== 4-Acetylcatechol sulfate ==

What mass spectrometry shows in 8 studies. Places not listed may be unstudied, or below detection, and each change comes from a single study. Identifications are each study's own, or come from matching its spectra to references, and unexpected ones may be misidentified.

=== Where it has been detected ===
• blood plasma (Homo sapiens) — 5 studies
• urine (Homo sapiens) — 1 study
• colon mucosa (Mus musculus) — 1 study
• stomach contents (Mus musculus) — 1 study
• proximal small intestine contents (Mus musculus) — 1 study
• mid small intestine contents (Mus musculus) — 1 study
• distal small intestine contents (Mus musculus) — 1 study

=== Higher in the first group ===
• amoxicillin vs vehicle, in luminal contents of the cecum of C57BL/6 mice: 8.1× (n=6)
• amoxicillin vs vehicle, in luminal contents of the colon of C57BL/6 mice: 4.6× (n=5)

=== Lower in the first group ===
• obesity without neuropathy vs lean controls, in blood plasma of obese adults vs blood plasma of lean adults without neuropathy: 2.2× (n=43)